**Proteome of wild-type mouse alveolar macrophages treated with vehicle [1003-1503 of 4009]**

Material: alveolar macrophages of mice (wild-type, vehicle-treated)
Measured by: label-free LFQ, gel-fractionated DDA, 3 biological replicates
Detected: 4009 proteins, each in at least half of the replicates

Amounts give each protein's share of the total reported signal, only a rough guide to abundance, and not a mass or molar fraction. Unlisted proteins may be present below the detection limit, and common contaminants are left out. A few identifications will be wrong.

| symbol | amount (ppm) | found in |
| --- | --- | --- |
| Rps28 | 97 | 3/3 |
| Smarca5 | 97 | 3/3 |
| Me1 | 97 | 3/3 |
| Snx9 | 96 | 3/3 |
| Ncf4 | 96 | 3/3 |
| Eif3m | 96 | 3/3 |
| Cryl1 | 96 | 3/3 |
| Nmt1 | 96 | 3/3 |
| Sf3a1 | 96 | 3/3 |
| Emc1 | 95 | 3/3 |
| G3bp1 | 95 | 3/3 |
| Ndufv2 | 95 | 3/3 |
| Arf5 | 95 | 3/3 |
| Banf1 | 95 | 3/3 |
| Top1 | 94 | 3/3 |
| Ndufa9 | 94 | 3/3 |
| Eppk1 | 94 | 2/3 |
| Sh3bgrl2 | 94 | 3/3 |
| Ankrd44 | 94 | 3/3 |
| Itpa | 94 | 3/3 |
| Clta | 94 | 3/3 |
| Shmt2 | 93 | 3/3 |
| Cpne3 | 93 | 3/3 |
| Nipsnap3b | 93 | 3/3 |
| Plin3 | 93 | 3/3 |
| Etfdh | 92 | 3/3 |
| Dync1li1 | 92 | 3/3 |
| Pcnp | 92 | 3/3 |
| Snx6 | 92 | 3/3 |
| Tars1 | 92 | 3/3 |
| Csnk2a1 | 92 | 3/3 |
| Hmgn2 | 91 | 3/3 |
| Abcf1 | 91 | 3/3 |
| Mtdh | 91 | 3/3 |
| Scpep1 | 91 | 3/3 |
| Ckap4 | 91 | 2/3 |
| Pla2g4a | 90 | 3/3 |
| Dctn3 | 90 | 3/3 |
| Msra | 90 | 3/3 |
| Sucla2 | 90 | 3/3 |
| Fnbp1 | 90 | 3/3 |
| Farsa | 89 | 3/3 |
| C1qbp | 89 | 3/3 |
| Acp5 | 89 | 3/3 |
| Casp1 | 89 | 3/3 |
| Xdh | 89 | 3/3 |
| Myo1e | 89 | 3/3 |
| Acss1 | 89 | 3/3 |
| Trip10 | 88 | 2/3 |
| Got1 | 88 | 3/3 |
| Csk | 88 | 3/3 |
| Spcs3 | 88 | 3/3 |
| Cdipt | 88 | 3/3 |
| Snap23 | 88 | 3/3 |
| Slc25a13 | 88 | 3/3 |
| Grpel1 | 88 | 3/3 |
| Gnpda1 | 88 | 3/3 |
| Lgals3bp | 87 | 3/3 |
| Vps35l | 87 | 3/3 |
| Letm1 | 87 | 3/3 |
| Strap | 87 | 3/3 |
| Slc25a1 | 87 | 3/3 |
| Galns | 87 | 3/3 |
| Pgm1 | 87 | 3/3 |
| Nherf1 | 87 | 3/3 |
| Cd47 | 87 | 3/3 |
| Gnai3 | 86 | 3/3 |
| Galc | 86 | 3/3 |
| Eif4b | 86 | 3/3 |
| Dsp | 86 | 3/3 |
| Gatd3 | 86 | 3/3 |
| Rab5b | 86 | 3/3 |
| Ddx46 | 86 | 3/3 |
| Lamtor2 | 86 | 3/3 |
| Skp1 | 86 | 3/3 |
| Eif4h | 85 | 3/3 |
| Zyx | 85 | 3/3 |
| Psmb5 | 85 | 3/3 |
| Mapk14 | 85 | 3/3 |
| Psmd14 | 85 | 3/3 |
| Atp5mg | 85 | 3/3 |
| Trappc3 | 85 | 3/3 |
| U2af2 | 85 | 3/3 |
| Raly | 85 | 3/3 |
| Vkorc1l1 | 85 | 3/3 |
| Ssr1 | 84 | 3/3 |
| FAM120A | 84 | 3/3 |
| Ddx6 | 84 | 3/3 |
| Nrdc | 84 | 3/3 |
| Vps33a | 84 | 3/3 |
| Hint2 | 84 | 3/3 |
| Ano6 | 84 | 3/3 |
| Csde1 | 83 | 3/3 |
| Tnfaip8l2 | 83 | 3/3 |
| Isoc1 | 82 | 3/3 |
| Rps5 | 82 | 3/3 |
| Xpnpep1 | 82 | 3/3 |
| Psmb7 | 82 | 3/3 |
| Tecr | 82 | 3/3 |
| Mat2a | 82 | 3/3 |
| Gart | 81 | 3/3 |
| Mri1 | 81 | 3/3 |
| Ahsa1 | 81 | 3/3 |
| Sec23b | 81 | 3/3 |
| Nutf2 | 81 | 3/3 |
| Trappc5 | 81 | 3/3 |
| Mpp1 | 81 | 3/3 |
| Snrpa | 81 | 3/3 |
| RTRAF | 81 | 3/3 |
| Chp1 | 80 | 3/3 |
| Agps | 80 | 3/3 |
| Dip2b | 80 | 3/3 |
| Commd9 | 80 | 3/3 |
| Rsu1 | 79 | 3/3 |
| P2rx4 | 79 | 3/3 |
| Gaa | 79 | 3/3 |
| Jup | 79 | 3/3 |
| Themis2 | 78 | 3/3 |
| Cnot1 | 78 | 3/3 |
| Spg11 | 78 | 3/3 |
| Rbm39 | 78 | 3/3 |
| Akap13 | 78 | 3/3 |
| Cep162 | 78 | 2/3 |
| Abcg1 | 78 | 3/3 |
| Mcm7 | 78 | 3/3 |
| Smarcc2 | 78 | 3/3 |
| Dnaja2 | 78 | 3/3 |
| Fkbp15 | 77 | 3/3 |
| Pgrmc1 | 77 | 3/3 |
| Slc12a7 | 77 | 3/3 |
| Cdc23 | 77 | 3/3 |
| Calu | 77 | 3/3 |
| Rpl32 | 77 | 3/3 |
| Yars1 | 77 | 3/3 |
| Acaca | 77 | 3/3 |
| Trappc6b | 77 | 3/3 |
| Arhgef6 | 77 | 3/3 |
| Vps11 | 76 | 3/3 |
| Fkbp1a | 76 | 3/3 |
| Eif3g | 76 | 3/3 |
| Dnmt1 | 76 | 3/3 |
| Vamp7 | 76 | 3/3 |
| Gapvd1 | 76 | 3/3 |
| Ide | 76 | 3/3 |
| Plaa | 76 | 3/3 |
| Rdx | 76 | 3/3 |
| Tpd52l2 | 76 | 3/3 |
| Grk2 | 75 | 3/3 |
| Hk1 | 75 | 3/3 |
| Nap1l4 | 75 | 3/3 |
| Pygb | 75 | 3/3 |
| Ilf2 | 75 | 3/3 |
| Opa1 | 75 | 3/3 |
| Pigs | 75 | 3/3 |
| Khdrbs1 | 75 | 3/3 |
| Naxe | 75 | 3/3 |
| Ckap5 | 75 | 3/3 |
| Polr2h | 75 | 3/3 |
| Ndufs2 | 74 | 3/3 |
| Acp1 | 74 | 3/3 |
| Sypl1 | 74 | 3/3 |
| Dnaja1 | 74 | 3/3 |
| Sec61b | 74 | 3/3 |
| Birc6 | 74 | 3/3 |
| Apeh | 74 | 3/3 |
| Sae1 | 74 | 3/3 |
| Eif3j1/Eif3j2 | 74 | 3/3 |
| Rheb | 73 | 3/3 |
| Scamp3 | 73 | 3/3 |
| Stxbp3 | 73 | 3/3 |
| Coro7 | 73 | 3/3 |
| Mycbp2 | 73 | 3/3 |
| Metap2 | 73 | 3/3 |
| Pdcd10 | 73 | 3/3 |
| Tapbp | 72 | 3/3 |
| Abcd2 | 72 | 3/3 |
| Fkbp4 | 72 | 3/3 |
| Eef1b | 72 | 3/3 |
| Snrpa1 | 72 | 3/3 |
| Sptlc2 | 72 | 3/3 |
| Erh | 72 | 3/3 |
| Aimp1 | 72 | 3/3 |
| Eif6 | 71 | 3/3 |
| Rap1a | 71 | 3/3 |
| Rab9a | 71 | 3/3 |
| Dpm1 | 71 | 3/3 |
| Naa15 | 71 | 3/3 |
| Htt | 71 | 3/3 |
| Eloc | 71 | 3/3 |
| Prpf19 | 71 | 3/3 |
| Commd2 | 71 | 3/3 |
| Pacsin2 | 71 | 3/3 |
| Trappc4 | 70 | 3/3 |
| Parp4 | 70 | 3/3 |
| Rab5a | 70 | 3/3 |
| Gmps | 70 | 3/3 |
| Plpbp | 70 | 3/3 |
| Gba1 | 70 | 3/3 |
| Glg1 | 70 | 3/3 |
| Cdc37 | 69 | 3/3 |
| Wdfy3 | 69 | 3/3 |
| Ccdc93 | 69 | 3/3 |
| Sar1a | 69 | 3/3 |
| Sec14l2 | 69 | 3/3 |
| Rtcb | 69 | 3/3 |
| Abhd14b | 69 | 3/3 |
| Lsm8 | 69 | 3/3 |
| Rangap1 | 68 | 3/3 |
| Uqcrq | 68 | 3/3 |
| Ppid | 68 | 3/3 |
| Pcca | 68 | 3/3 |
| Cds2 | 68 | 3/3 |
| Kynu | 68 | 3/3 |
| Pnpla7 | 68 | 3/3 |
| Acsf2 | 68 | 3/3 |
| Impdh2 | 68 | 3/3 |
| Cul1 | 68 | 3/3 |
| Ccdc88a | 68 | 3/3 |
| Wars1 | 68 | 3/3 |
| Rab35 | 68 | 3/3 |
| Tollip | 67 | 3/3 |
| Gmfg | 67 | 3/3 |
| Rcc1 | 67 | 3/3 |
| Bub3 | 67 | 3/3 |
| Ap3s1 | 67 | 3/3 |
| Dhrs7 | 67 | 3/3 |
| Ube2m | 67 | 3/3 |
| Ranbp1 | 67 | 3/3 |
| Copg2 | 67 | 3/3 |
| Lypla1 | 67 | 3/3 |
| Rilpl2 | 67 | 3/3 |
| Crk | 67 | 3/3 |
| Cbr3 | 67 | 3/3 |
| Ebp | 67 | 3/3 |
| Marcks | 66 | 2/3 |
| Ccdc22 | 66 | 3/3 |
| Dbnl | 66 | 3/3 |
| Adprh | 66 | 3/3 |
| Commd10 | 66 | 3/3 |
| Rnf213 | 66 | 3/3 |
| Pafah1b2 | 66 | 3/3 |
| Tmco1 | 66 | 3/3 |
| Ndufv1 | 66 | 3/3 |
| Cops4 | 66 | 3/3 |
| Pmm2 | 66 | 3/3 |
| Baz1a | 66 | 3/3 |
| Dync1li2 | 65 | 3/3 |
| Suclg2 | 65 | 3/3 |
| Vps4b | 65 | 3/3 |
| Casp8 | 65 | 3/3 |
| Naip2 | 65 | 3/3 |
| Selenoh | 65 | 3/3 |
| Ndufb4 | 65 | 3/3 |
| Adh5 | 65 | 3/3 |
| Washc4 | 65 | 3/3 |
| Mtrex | 64 | 3/3 |
| Vps25 | 64 | 3/3 |
| Uba6 | 64 | 3/3 |
| Ptpre | 64 | 3/3 |
| Aifm2 | 64 | 3/3 |
| Kcnab2 | 64 | 3/3 |
| Ndufa10 | 64 | 3/3 |
| Gmpr | 64 | 3/3 |
| Acox1 | 64 | 3/3 |
| Ptbp3 | 64 | 2/3 |
| Rab31 | 63 | 3/3 |
| Oxsr1 | 63 | 3/3 |
| Amdhd2 | 63 | 3/3 |
| Cln5 | 63 | 3/3 |
| Ephx1 | 63 | 3/3 |
| Thop1 | 63 | 3/3 |
| Arhgap30 | 63 | 3/3 |
| Ybx1 | 63 | 3/3 |
| Supt6h | 63 | 3/3 |
| Hars1 | 63 | 3/3 |
| Tomm22 | 62 | 3/3 |
| Hspa4l | 62 | 3/3 |
| Pfkl | 62 | 3/3 |
| Hk3 | 62 | 3/3 |
| Pfas | 62 | 3/3 |
| Eif2a | 62 | 3/3 |
| Nfkb2 | 62 | 3/3 |
| Caprin1 | 62 | 3/3 |
| Bpnt1 | 62 | 3/3 |
| Pin1 | 62 | 3/3 |
| Gyg1 | 62 | 3/3 |
| Chmp4b | 62 | 3/3 |
| Tom1 | 62 | 3/3 |
| Ralb | 61 | 3/3 |
| Tbc1d15 | 61 | 3/3 |
| Gnas | 61 | 3/3 |
| Ppp1r7 | 61 | 3/3 |
| Mcm3 | 61 | 3/3 |
| Acbd3 | 61 | 3/3 |
| Sf3a3 | 61 | 3/3 |
| Acsl5 | 61 | 3/3 |
| Rhoc | 61 | 3/3 |
| Serpina1b | 61 | 3/3 |
| Nudc | 61 | 3/3 |
| Usp24 | 61 | 3/3 |
| Hs1bp3 | 60 | 3/3 |
| Ddi2 | 60 | 3/3 |
| Tra2b | 60 | 3/3 |
| Ndufs3 | 60 | 3/3 |
| Enoph1 | 60 | 3/3 |
| Hmgcl | 60 | 3/3 |
| Acad9 | 60 | 3/3 |
| Sh3glb1 | 60 | 3/3 |
| Isyna1 | 60 | 3/3 |
| Lsm3 | 60 | 3/3 |
| Krt7 | 60 | 3/3 |
| Tmpo | 60 | 3/3 |
| Scamp2 | 60 | 3/3 |
| Ndufb5 | 59 | 3/3 |
| Fn1 | 59 | 3/3 |
| Mcm2 | 59 | 3/3 |
| Uchl3/Uchl4 | 59 | 3/3 |
| Ccdc88b | 59 | 3/3 |
| Cd84 | 59 | 3/3 |
| Psmd5 | 59 | 3/3 |
| Spen | 59 | 3/3 |
| Itgb1 | 59 | 3/3 |
| Stt3b | 58 | 3/3 |
| Gnb1 | 58 | 3/3 |
| Vps52 | 58 | 3/3 |
| Rbbp4 | 58 | 3/3 |
| Hnrnpa2b1 | 58 | 3/3 |
| Vps26b | 58 | 3/3 |
| Rps27 | 58 | 3/3 |
| Eif1 | 58 | 3/3 |
| Bri3bp | 58 | 3/3 |
| Nasp | 58 | 3/3 |
| Rer1 | 58 | 3/3 |
| Lnpk | 58 | 2/3 |
| Eif4g2 | 57 | 3/3 |
| Atr | 57 | 3/3 |
| Arl11 | 57 | 3/3 |
| Krt8 | 57 | 3/3 |
| Suclg1 | 57 | 3/3 |
| Gmppb | 57 | 3/3 |
| Ipo7 | 57 | 3/3 |
| Commd7 | 57 | 3/3 |
| Tnpo1 | 57 | 3/3 |
| Akr7a2 | 57 | 3/3 |
| Adsl | 57 | 3/3 |
| Mtm1 | 57 | 3/3 |
| Arhgap45 | 57 | 3/3 |
| Ampd3 | 57 | 3/3 |
| Puf60 | 57 | 3/3 |
| Ces1c | 57 | 3/3 |
| Sec61a1 | 56 | 3/3 |
| Sts | 56 | 3/3 |
| Bak1 | 56 | 3/3 |
| Trim25 | 56 | 3/3 |
| Atp1b3 | 56 | 3/3 |
| Srrt | 56 | 3/3 |
| Txndc12 | 56 | 3/3 |
| Scfd1 | 56 | 3/3 |
| Polr2b | 56 | 3/3 |
| Decr1 | 56 | 3/3 |
| Eps15l1 | 55 | 3/3 |
| Celf2 | 55 | 3/3 |
| Thrap3 | 55 | 3/3 |
| Card9 | 55 | 3/3 |
| Usp47 | 55 | 3/3 |
| Lpcat3 | 55 | 3/3 |
| Gna13 | 55 | 3/3 |
| Exoc4 | 55 | 3/3 |
| Cab39 | 55 | 3/3 |
| Purb | 55 | 3/3 |
| Man2b2 | 55 | 3/3 |
| Qki | 55 | 3/3 |
| Tpd52 | 55 | 3/3 |
| Gla | 55 | 3/3 |
| Synj1 | 55 | 3/3 |
| Lpl | 55 | 3/3 |
| Rpl22l1 | 55 | 3/3 |
| Cmas | 55 | 3/3 |
| Gfm1 | 55 | 3/3 |
| Sh3pxd2b | 54 | 3/3 |
| Akr1c13 | 54 | 3/3 |
| Sbds | 54 | 3/3 |
| Erlin2 | 54 | 3/3 |
| Pura | 54 | 3/3 |
| Dnpep | 54 | 3/3 |
| Nipsnap2 | 54 | 3/3 |
| Slc25a20 | 54 | 3/3 |
| Ssrp1 | 54 | 3/3 |
| Rab4b | 54 | 3/3 |
| Sugt1 | 54 | 3/3 |
| Ifi30 | 54 | 3/3 |
| Osbp | 54 | 3/3 |
| Dpp4 | 54 | 3/3 |
| Parp3 | 54 | 3/3 |
| Pgm2 | 53 | 3/3 |
| Trmt112 | 53 | 3/3 |
| Nucb2 | 53 | 3/3 |
| Supt5h | 53 | 3/3 |
| Ndufb10 | 53 | 3/3 |
| Hibadh | 53 | 3/3 |
| Fpr1 | 53 | 3/3 |
| Spta1 | 52 | 2/3 |
| Add1 | 52 | 3/3 |
| Vps18 | 52 | 3/3 |
| Edf1 | 52 | 3/3 |
| Mta2 | 52 | 3/3 |
| Strn | 52 | 3/3 |
| Mmgt1 | 52 | 3/3 |
| Plp2 | 52 | 2/3 |
| Aacs | 52 | 3/3 |
| Atp5if1 | 52 | 3/3 |
| Ilvbl | 52 | 3/3 |
| Trip12 | 52 | 3/3 |
| Ptpa | 52 | 3/3 |
| Acot2 | 52 | 3/3 |
| Tomm70 | 51 | 3/3 |
| Mpdu1 | 51 | 3/3 |
| Prmt1 | 51 | 3/3 |
| Mtor | 51 | 3/3 |
| Itih4 | 51 | 3/3 |
| Srp14 | 51 | 3/3 |
| Vti1b | 51 | 3/3 |
| Prkaa1 | 51 | 3/3 |
| Rap2c | 50 | 3/3 |
| Mif | 50 | 3/3 |
| Mcm6 | 50 | 3/3 |
| Mavs | 50 | 3/3 |
| Fau | 50 | 3/3 |
| Rras | 50 | 3/3 |
| Acsl4 | 50 | 3/3 |
| Ddt | 50 | 3/3 |
| Slc66a3 | 50 | 3/3 |
| Lgmn | 50 | 3/3 |
| Tmem208 | 50 | 2/3 |
| Usp7 | 50 | 3/3 |
| Gabarap | 50 | 3/3 |
| Hnrnpll | 50 | 3/3 |
| Glo1 | 50 | 3/3 |
| Q8WUR0 | 50 | 3/3 |
| Vps51 | 50 | 3/3 |
| Ipo4 | 50 | 3/3 |
| Dnajc7 | 50 | 3/3 |
| Gdi1 | 50 | 3/3 |
| Sort1 | 50 | 3/3 |
| Trim23 | 49 | 3/3 |
| Stx12 | 49 | 3/3 |
| Srprb | 49 | 3/3 |
| Smarca4 | 49 | 3/3 |
| Washc2 | 49 | 3/3 |
| Dhrs1 | 49 | 3/3 |
| Slc7a2 | 49 | 3/3 |
| Osbpl8 | 48 | 3/3 |
| Sash3 | 48 | 3/3 |
| Psmb10 | 48 | 3/3 |
| Kdelr1 | 48 | 3/3 |
| Slc6a6 | 48 | 3/3 |
| Txndc5 | 48 | 3/3 |
| Was | 48 | 3/3 |
| Ppp1r21 | 48 | 3/3 |
| Abi1 | 48 | 3/3 |
| Selenof | 48 | 3/3 |
| Rpia | 48 | 3/3 |
| Srp54 | 48 | 3/3 |
| Lcp2 | 48 | 3/3 |
| Echdc1 | 47 | 3/3 |
| Acot7 | 47 | 3/3 |
| U2surp | 47 | 3/3 |
| Heatr5b | 47 | 3/3 |
| Psmd10 | 47 | 3/3 |
| Nploc4 | 47 | 3/3 |
| Tm9sf2 | 47 | 3/3 |
| Exoc3 | 47 | 3/3 |
| Plcb2 | 47 | 3/3 |
| Mospd2 | 47 | 3/3 |
| Acp2 | 47 | 3/3 |
| Eif5 | 47 | 3/3 |
| Tm9sf3 | 47 | 3/3 |
| Ptrh2 | 47 | 3/3 |
| Commd4 | 47 | 3/3 |
| Mcm5 | 47 | 3/3 |
| Bzw2 | 47 | 3/3 |
| Stmn2 | 46 | 3/3 |
| Paics | 46 | 3/3 |
| Mtap | 46 | 3/3 |
| Scyl2 | 46 | 3/3 |
| Ipo9 | 46 | 3/3 |
| Dynlrb1 | 46 | 3/3 |
| Chchd3 | 46 | 3/3 |
| H2-Aa | 46 | 3/3 |
| Nfkb1 | 46 | 3/3 |
| Hgsnat | 46 | 3/3 |
| Pik3ap1 | 45 | 3/3 |
| Pi4k2a | 45 | 3/3 |
| Gnaq | 45 | 3/3 |
| Dnajc5 | 45 | 3/3 |
| Mccc1 | 45 | 3/3 |
| Exoc2 | 45 | 3/3 |
| Apool | 45 | 3/3 |
| Nup155 | 45 | 3/3 |
| Stat6 | 45 | 3/3 |
| Pdxdc1 | 45 | 3/3 |